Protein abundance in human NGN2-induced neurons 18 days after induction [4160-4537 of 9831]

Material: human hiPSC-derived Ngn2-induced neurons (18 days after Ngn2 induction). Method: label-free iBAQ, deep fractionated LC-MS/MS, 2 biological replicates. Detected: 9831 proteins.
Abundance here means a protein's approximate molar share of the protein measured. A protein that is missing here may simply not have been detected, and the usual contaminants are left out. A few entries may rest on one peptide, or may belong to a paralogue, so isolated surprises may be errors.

symbol	protein	share (ppm)
GNB5	Guanine nucleotide-binding protein subunit beta-5	12
MAP3K4	Mitogen-activated protein kinase kinase kinase 4	12
SLC39A6	Zinc transporter ZIP6	12
METTL9	Protein-L-histidine N-pros-methyltransferase	12
CRP	C-reactive protein	12
CTSZ	Cathepsin Z	12
PHF21A	PHD finger protein 21A	12
TMEM165	Putative divalent cation/proton antiporter TMEM165	12
ZDHHC5	Palmitoyltransferase ZDHHC5	12
KCNB2	Potassium voltage-gated channel subfamily B member 2	12
P3H1	Prolyl 3-hydroxylase 1	12
POLD2	DNA polymerase delta subunit 2	12
AKAP8	A-kinase anchor protein 8	12
MOCS3	Adenylyltransferase and sulfurtransferase MOCS3	12
TGFBR1	TGF-beta receptor type-1	12
ARHGEF10L	Rho guanine nucleotide exchange factor 10-like protein	12
SBNO1	Protein strawberry notch homolog 1	12
TOR1AIP2	Torsin-1A-interacting protein 2	12
PCDH10	Protocadherin-10	12
MRPS23	Small ribosomal subunit protein mS23	12
ALG5	Dolichyl-phosphate beta-glucosyltransferase	12
CUX1	Homeobox protein cut-like 1	12
CMSS1	Protein CMSS1	12
CACNB3	Voltage-dependent L-type calcium channel subunit beta-3	12
ACAP2	Arf-GAP with coiled-coil, ANK repeat and PH domain-containing protein 2	12
POLR1B	DNA-directed RNA polymerase I subunit RPA2	11
WLS	Protein wntless homolog	11
NAA30	N-alpha-acetyltransferase 30	11
RICTOR	Rapamycin-insensitive companion of mTOR	11
BACE1	Beta-secretase 1	11
NDUFAF7	Protein arginine methyltransferase NDUFAF7, mitochondrial	11
KIF22	Kinesin-like protein KIF22	11
AVEN	Cell death regulator Aven	11
DPP7	Dipeptidyl peptidase 2	11
LIPG	Endothelial lipase	11
TTC4	Tetratricopeptide repeat protein 4	11
NDUFS4	NADH dehydrogenase [ubiquinone] iron-sulfur protein 4, mitochondrial	11
CELF3	CUGBP Elav-like family member 3	11
SALL4	Sal-like protein 4	11
SVOP	Synaptic vesicle 2-related protein	11
MRPS18A	Large ribosomal subunit protein mL66	11
UBR2	E3 ubiquitin-protein ligase UBR2	11
RBBP5	Retinoblastoma-binding protein 5	11
WDR43	WD repeat-containing protein 43	11
XKR4	XK-related protein 4	11
SV2C	Synaptic vesicle glycoprotein 2C	11
TMT1A	Thiol S-methyltransferase TMT1A	11
KIF15	Kinesin-like protein KIF15	11
POU5F1	POU domain, class 5, transcription factor 1	11
NUDT2	Bis(5'-nucleosyl)-tetraphosphatase [asymmetrical]	11
ORC4	Origin recognition complex subunit 4	11
DHRS4	Dehydrogenase/reductase SDR family member 4	11
LRRFIP1	Leucine-rich repeat flightless-interacting protein 1	11
SMG7	Nonsense-mediated mRNA decay factor SMG7	11
CPNE4	Copine-4	11
ARHGEF1	Rho guanine nucleotide exchange factor 1	11
BCAS3	BCAS3 microtubule associated cell migration factor	11
WDR70	WD repeat-containing protein 70	11
COASY	Bifunctional coenzyme A synthase	11
ABCC1	Multidrug resistance-associated protein 1	11
TMEM87A	Transmembrane protein 87A	11
MRPS12	Small ribosomal subunit protein uS12m	11
FASTKD2	FAST kinase domain-containing protein 2, mitochondrial	11
ALG1	Chitobiosyldiphosphodolichol beta-mannosyltransferase	11
CYSTM1	Cysteine-rich and transmembrane domain-containing protein 1	11
HDAC4	Histone deacetylase 4	11
SLC7A1	High affinity cationic amino acid transporter 1	11
ACSL6	Long-chain-fatty-acid--CoA ligase 6	11
SFXN5	Sideroflexin-5	11
SLC25A25	Mitochondrial adenyl nucleotide antiporter SLC25A25	11
ICA1	Islet cell autoantigen 1	11
XXYLT1	Xyloside xylosyltransferase 1	11
GDE1	Glycerophosphodiester phosphodiesterase 1	11
SCUBE3	Signal peptide, CUB and EGF-like domain-containing protein 3	11
SELENON	Selenoprotein N	11
WAPL	Wings apart-like protein homolog	11
SLMAP	Sarcolemmal membrane-associated protein	11
LRRC8D	Volume-regulated anion channel subunit LRRC8D	11
PTPRN2	Receptor-type tyrosine-protein phosphatase N2	11
SDHC	Succinate dehydrogenase cytochrome b560 subunit, mitochondrial	11
ANKHD1	Ankyrin repeat and KH domain-containing protein 1	11
NRP2	Neuropilin-2	11
AP1S1	AP-1 complex subunit sigma-1A	11
GNG5	Guanine nucleotide-binding protein G(I)/G(S)/G(O) subunit gamma-5	11
HPCAL4	Hippocalcin-like protein 4	11
TBCEL	Tubulin-specific chaperone cofactor E-like protein	11
TRIM16	Tripartite motif-containing protein 16	11
NT5C3B	7-methylguanosine phosphate-specific 5'-nucleotidase	11
ACOT8	Acyl-coenzyme A thioesterase 8	11
CAB39L	Calcium-binding protein 39-like	11
DERPC	Decreased expression in renal and prostate cancer protein	11
F8A1	40-kDa huntingtin-associated protein	11
JAM2	Junctional adhesion molecule B	11
EFNB1	Ephrin-B1	11
PNKP	Bifunctional polynucleotide phosphatase/kinase	11
TTL	Tubulin--tyrosine ligase	11
PRNP	Major prion protein	11
AMFR	E3 ubiquitin-protein ligase AMFR	11
PANX1	Pannexin-1	11
NDUFA3	NADH dehydrogenase [ubiquinone] 1 alpha subcomplex subunit 3	11
MYCBP	c-Myc-binding protein	11
PPP6R1	Serine/threonine-protein phosphatase 6 regulatory subunit 1	11
INTS4	Integrator complex subunit 4	11
ANK1	Ankyrin-1	11
SYVN1	E3 ubiquitin-protein ligase synoviolin	11
MRPL58	Large ribosomal subunit protein mL62	11
TAX1BP1	Tax1-binding protein 1	11
LPL	Lipoprotein lipase	11
PLSCR3	Phospholipid scramblase 3	11
MTPAP	Poly(A) RNA polymerase, mitochondrial	11
PCDH17	Protocadherin-17	11
FRZB	Secreted frizzled-related protein 3	11
SIRT1	NAD-dependent protein deacetylase sirtuin-1	11
OGFR	Opioid growth factor receptor	11
BHMT	Betaine--homocysteine S-methyltransferase 1	11
KDSR	3-ketodihydrosphingosine reductase	11
ATL3	Atlastin-3	11
NKIRAS2	NF-kappa-B inhibitor-interacting Ras-like protein 2	11
ZNF24	Zinc finger protein 24	11
SCRN3	Secernin-3	11
DCTPP1	dCTP pyrophosphatase 1	11
TSPYL2	Testis-specific Y-encoded-like protein 2	11
TRMT5	tRNA (guanine(37)-N(1))-methyltransferase	11
ZFPL1	Zinc finger protein-like 1	11
IVNS1ABP	Influenza virus NS1A-binding protein	11
BLOC1S1	Biogenesis of lysosome-related organelles complex 1 subunit 1	11
SPTBN4	Spectrin beta chain, non-erythrocytic 4	11
CPT1C	Palmitoyl thioesterase CPT1C	11
YTHDF1	YTH domain-containing family protein 1	11
SRSF12	Serine/arginine-rich splicing factor 12	11
PBX2	Pre-B-cell leukemia transcription factor 2	11
RABEP2	Rab GTPase-binding effector protein 2	11
PIR	Pirin	11
VASH1	Tubulinyl-Tyr carboxypeptidase 1	11
DVL2	Segment polarity protein dishevelled homolog DVL-2	11
HOXB5	Homeobox protein Hox-B5	11
KIFC1	Kinesin-like protein KIFC1	11
PTP4A2	Protein tyrosine phosphatase type IVA 2	11
TOR1A	Torsin-1A	11
LGI2	Leucine-rich repeat LGI family member 2	11
CYGB	Cytoglobin	11
CCDC134	Coiled-coil domain-containing protein 134	11
PARP8	Protein mono-ADP-ribosyltransferase PARP8	11
SLC25A14	Brain mitochondrial carrier protein 1	11
TOMM6	Mitochondrial import receptor subunit TOM6 homolog	11
ETFDH	Electron transfer flavoprotein-ubiquinone oxidoreductase, mitochondrial	11
MLST8	Target of rapamycin complex subunit LST8	11
MROH1	Maestro heat-like repeat-containing protein family member 1	11
RNF114	E3 ubiquitin-protein ligase RNF114	11
HDAC5	Histone deacetylase 5	11
HACD2	Very-long-chain (3R)-3-hydroxyacyl-CoA dehydratase 2	11
ACOT13	Acyl-coenzyme A thioesterase 13	11
MKRN2	E3 ubiquitin-protein ligase makorin-2	11
COMMD9	COMM domain-containing protein 9	11
ALKBH5	RNA demethylase ALKBH5	11
SFRP1	Secreted frizzled-related protein 1	11
TBC1D23	TBC1 domain family member 23	11
TRIP4	Activating signal cointegrator 1	11
PPIE	Peptidyl-prolyl cis-trans isomerase E	11
IBA57	Iron-sulfur cluster assembly factor IBA57, mitochondrial	11
PEF1	Peflin	11
PPP2R5C	Serine/threonine-protein phosphatase 2A 56 kDa regulatory subunit gamma isoform	11
ABHD11	sn-1-specific diacylglycerol lipase ABHD11	11
CDKAL1	Threonylcarbamoyladenosine tRNA methylthiotransferase	11
ORC2	Origin recognition complex subunit 2	11
NEBL	Nebulette	11
ACTR1B	Beta-centractin	11
USP4	Ubiquitin carboxyl-terminal hydrolase 4	11
FRYL	Protein furry homolog-like	11
SSU72	RNA polymerase II subunit A C-terminal domain phosphatase SSU72	11
NOL9	Polynucleotide 5'-hydroxyl-kinase NOL9	11
TAF6	Transcription initiation factor TFIID subunit 6	11
PTGR3	Prostaglandin reductase 3	11
SIRT5	NAD-dependent protein deacylase sirtuin-5, mitochondrial	11
CELF5	CUGBP Elav-like family member 5	11
NUP58	Nucleoporin p58/p45	11
DMAP1	DNA methyltransferase 1-associated protein 1	11
FER	Tyrosine-protein kinase Fer	11
COCH	Cochlin	11
ADGRL2	Adhesion G protein-coupled receptor L2	11
MAEA	E3 ubiquitin-protein transferase MAEA	11
NUDT14	Uridine diphosphate glucose pyrophosphatase NUDT14	11
PHOX2B	Paired mesoderm homeobox protein 2B	11
TBC1D10A	TBC1 domain family member 10A	11
STX6	Syntaxin-6	11
SZRD1	SUZ RNA-binding domain-containing	11
MIB1	E3 ubiquitin-protein ligase MIB1	10
MTHFR	Methylenetetrahydrofolate reductase (NADPH)	10
C1orf198	Uncharacterized protein C1orf198	10
NTMT1	N-terminal Xaa-Pro-Lys N-methyltransferase 1	10
CERS6	Ceramide synthase 6	10
DRAP1	Dr1-associated corepressor	10
NHERF2	Na(+)/H(+) exchange regulatory cofactor NHE-RF2	10
TMA16	Translation machinery-associated protein 16	10
CILP2	Cartilage intermediate layer protein 2	10
DDR1	Epithelial discoidin domain-containing receptor 1	10
ZNF318	Zinc finger protein 318	10
HOOK1	Protein Hook homolog 1	10
MEX3D	RNA-binding protein MEX3D	10
NDUFAB1	Acyl carrier protein, mitochondrial	10
HTRA2	Serine protease HTRA2, mitochondrial	10
GOLPH3	Golgi phosphoprotein 3	10
MRPL2	Large ribosomal subunit protein uL2m	10
CAST	Calpastatin	10
CA14	Carbonic anhydrase 14	10
POFUT1	GDP-fucose protein O-fucosyltransferase 1	10
BMERB1	bMERB domain-containing protein 1	10
VMA21	Vacuolar ATPase assembly integral membrane protein VMA21	10
DPM3	Dolichol-phosphate mannosyltransferase subunit 3	10
AOX1	Aldehyde oxidase	10
APBB1	Amyloid beta precursor protein binding family B member 1	10
STX18	Syntaxin-18	10
LARP7	La-related protein 7	10
PHF24	PHD finger protein 24	10
SGTB	Small glutamine-rich tetratricopeptide repeat-containing protein beta	10
FBXO30	F-box only protein 30	10
ANKRD13A	Ankyrin repeat domain-containing protein 13A	10
ZNF346	Zinc finger protein 346	10
MYOF	Myoferlin	10
ANXA4	Annexin A4	10
LMF2	Lipase maturation factor 2	10
SLC9A6	Sodium/hydrogen exchanger 6	10
ANKIB1	Ankyrin repeat and IBR domain-containing protein 1	10
GPKOW	G-patch domain and KOW motifs-containing protein	10
GRWD1	Glutamate-rich WD repeat-containing protein 1	10
ARPIN	Arpin	10
NCAPH	Condensin complex subunit 2	10
ANKRD13D	Ankyrin repeat domain-containing protein 13D	10
AP5S1	AP-5 complex subunit sigma-1	10
HMGCL	Hydroxymethylglutaryl-CoA lyase, mitochondrial	10
NT5C	5'(3')-deoxyribonucleotidase, cytosolic type	10
BCAP29	B-cell receptor-associated protein 29	10
RAB4B	Ras-related protein Rab-4B	10
NOL4L	Nucleolar protein 4-like	10
GRIA1	Glutamate receptor 1	10
SLC43A2	Large neutral amino acids transporter small subunit 4	10
SYNGR2	Synaptogyrin-2	10
SPINT2	Kunitz-type protease inhibitor 2	10
ZNF316	Zinc finger protein 316	10
NRBP2	Nuclear receptor-binding protein 2	10
MRAS	Ras-related protein M-Ras	10
ESF1	ESF1 homolog	10
TMED3	Transmembrane emp24 domain-containing protein 3	10
TOX4	TOX high mobility group box family member 4	10
PALS1	Protein PALS1	10
PI4KB	Phosphatidylinositol 4-kinase beta	10
DCP1B	mRNA-decapping enzyme 1B	10
TSPAN13	Tetraspanin-13	10
DGKZ	Diacylglycerol kinase zeta	10
MED23	Mediator of RNA polymerase II transcription subunit 23	10
UNC5C	Netrin receptor UNC5C	10
DNAAF10	Dynein axonemal assembly factor 10	10
MYO9A	Unconventional myosin-IXa	10
PARVA	Alpha-parvin	10
ZNF512B	Zinc finger protein 512B	10
LRIG1	Leucine-rich repeats and immunoglobulin-like domains protein 1	10
PSEN1	Presenilin-1	10
FARS2	Phenylalanine--tRNA ligase, mitochondrial	10
CRTAP	Cartilage-associated protein	10
SIK3	Serine/threonine-protein kinase SIK3	10
SH2B1	SH2B adapter protein 1	10
GTPBP6	Putative GTP-binding protein 6	10
NELFA	Negative elongation factor A	10
PHETA1	Sesquipedalian-1	10
IFT56	Intraflagellar transport protein 56	10
ATPAF2	ATP synthase mitochondrial F1 complex assembly factor 2	10
SRP19	Signal recognition particle 19 kDa protein	10
MORF4L1	Mortality factor 4-like protein 1	10
FLVCR1	Choline/ethanolamine transporter FLVCR1	10
FAM98A	Protein FAM98A	10
TRMT2A	tRNA (uracil-5-)-methyltransferase homolog A	10
MTIF2	Translation initiation factor IF-2, mitochondrial	10
MRPL21	Large ribosomal subunit protein bL21m	9.9
NUMB	Protein numb homolog	9.9
PANK1	Pantothenate kinase 1	9.9
PALM3	Paralemmin-3	9.9
LYRM4	LYR motif-containing protein 4	9.9
GNAL	Guanine nucleotide-binding protein G(olf) subunit alpha	9.9
UTP18	U3 small nucleolar RNA-associated protein 18 homolog	9.9
RAP1GAP2	Rap1 GTPase-activating protein 2	9.9
CNOT7	CCR4-NOT transcription complex subunit 7	9.9
GADD45GIP1	Large ribosomal subunit protein mL64	9.9
EIF4E2	Eukaryotic translation initiation factor 4E type 2	9.9
CFI	Complement factor I	9.9
BRD2	Bromodomain-containing protein 2	9.8
BLVRB	Flavin reductase (NADPH)	9.8
RPL36AL	Ribosomal protein eL42-like	9.8
ZDHHC17	Palmitoyltransferase ZDHHC17	9.8
RBM4B	RNA-binding protein 4B	9.8
SPG21	Maspardin	9.8
PHF10	PHD finger protein 10	9.8
INTS11	Integrator complex subunit 11	9.8
UNC119	Protein unc-119 homolog A	9.8
EPB41L5	Band 4.1-like protein 5	9.8
COA6	Cytochrome c oxidase assembly factor 6 homolog	9.8
TCEAL4	Transcription elongation factor A protein-like 4	9.8
PPP2R2D	Serine/threonine-protein phosphatase 2A 55 kDa regulatory subunit B delta isoform	9.8
RPA3	Replication protein A 14 kDa subunit	9.8
EDNRB	Endothelin receptor type B	9.8
EP300	Histone acetyltransferase p300	9.8
MICU1	Calcium uptake protein 1, mitochondrial	9.8
STOM	Stomatin	9.8
PIKFYVE	1-phosphatidylinositol 3-phosphate 5-kinase	9.7
SUSD2	Sushi domain-containing protein 2	9.7
SURF2	Surfeit locus protein 2	9.7
SNX29	Sorting nexin-29	9.7
JAGN1	Protein jagunal homolog 1	9.7
CHN2	Beta-chimaerin	9.7
CCDC86	Coiled-coil domain-containing protein 86	9.7
LPCAT3	Lysophospholipid acyltransferase 5	9.7
FXN	Frataxin, mitochondrial	9.7
ARMH3	Armadillo-like helical domain-containing protein 3	9.7
UBR7	Putative E3 ubiquitin-protein ligase UBR7	9.7
ZNF579	Zinc finger protein 579	9.7
NLE1	Notchless protein homolog 1	9.7
REEP2	Receptor expression-enhancing protein 2	9.7
TNS1	Tensin-1	9.7
RPP14	Ribonuclease P protein subunit p14	9.7
ADAM22	Disintegrin and metalloproteinase domain-containing protein 22	9.7
ERBIN	Erbin	9.7
PARN	Poly(A)-specific ribonuclease PARN	9.7
MRPL50	Large ribosomal subunit protein mL50	9.6
ARHGEF40	Rho guanine nucleotide exchange factor 40	9.6
STAT2	Signal transducer and activator of transcription 2	9.6
FBXO2	F-box only protein 2	9.6
QTRT1	Queuine tRNA-ribosyltransferase catalytic subunit 1	9.6
DDX10	Probable ATP-dependent RNA helicase DDX10	9.6
RAMAC	RNA guanine-N7 methyltransferase activating subunit	9.6
BCL9	B-cell CLL/lymphoma 9 protein	9.6
MAPK14	Mitogen-activated protein kinase 14	9.6
TMLHE	Trimethyllysine dioxygenase, mitochondrial	9.6
VPS13D	Intermembrane lipid transfer protein VPS13D	9.6
RNASEH2A	Ribonuclease H2 subunit A	9.6
DDX47	Probable ATP-dependent RNA helicase DDX47	9.6
LPCAT2	Lysophosphatidylcholine acyltransferase 2	9.6
LRRFIP2	Leucine-rich repeat flightless-interacting protein 2	9.6
SCML2	Sex comb on midleg-like protein 2	9.6
C12orf57	Protein C10	9.6
SHC3	SHC-transforming protein 3	9.5
KIAA0319L	Dyslexia-associated protein KIAA0319-like protein	9.5
HEATR6	HEAT repeat-containing protein 6	9.5
WAC	WW domain-containing adapter protein with coiled-coil	9.5
UBE2G1	Ubiquitin-conjugating enzyme E2 G1	9.5
LZTFL1	Leucine zipper transcription factor-like protein 1	9.5
LYRM7	Complex III assembly factor LYRM7	9.5
GAN	Gigaxonin	9.5
VMA12	Vacuolar ATPase assembly protein VMA12	9.5
SPATS2	Spermatogenesis-associated serine-rich protein 2	9.5
MRI1	Methylthioribose-1-phosphate isomerase	9.5
ACBD6	Acyl-CoA-binding domain-containing protein 6	9.5
AKAP17A	A-kinase anchor protein 17A	9.5
EPHB1	Ephrin type-B receptor 1	9.5
TRMT61A	tRNA (adenine(58)-N(1))-methyltransferase catalytic subunit TRMT61A	9.5
RUSF1	RUS family member 1	9.5
LIMK1	LIM domain kinase 1	9.5
AFG2A	ATPase family gene 2 protein homolog A	9.5
RAB39A	Ras-related protein Rab-39A	9.5
S100A9	Protein S100-A9	9.5
KCTD10	BTB/POZ domain-containing adapter for CUL3-mediated RhoA degradation protein 3	9.5
SVIP	Small VCP/p97-interacting protein	9.5
SUGP1	SURP and G-patch domain-containing protein 1	9.5
FAU	Ubiquitin-like FUBI-ribosomal protein eS30 fusion protein	9.5
COL4A1	Collagen alpha-1(IV) chain	9.5
STON2	Stonin-2	9.5
RSRC2	Arginine/serine-rich coiled-coil protein 2	9.4
TLK2	Serine/threonine-protein kinase tousled-like 2	9.4
FBXO45	F-box/SPRY domain-containing protein 1	9.4
ADAM23	Disintegrin and metalloproteinase domain-containing protein 23	9.4
MPI	Mannose-6-phosphate isomerase	9.4
EMG1	Ribosomal RNA small subunit methyltransferase NEP1	9.4
SEC24D	Protein transport protein Sec24D	9.4
CD99	CD99 antigen	9.4
HABP4	Intracellular hyaluronan-binding protein 4	9.4
ZNF629	Zinc finger protein 629	9.4
RABL3	Rab-like protein 3	9.4
ASIC1	Acid-sensing ion channel 1	9.4
ZNF384	Zinc finger protein 384	9.4
TXNRD2	Thioredoxin reductase 2, mitochondrial	9.4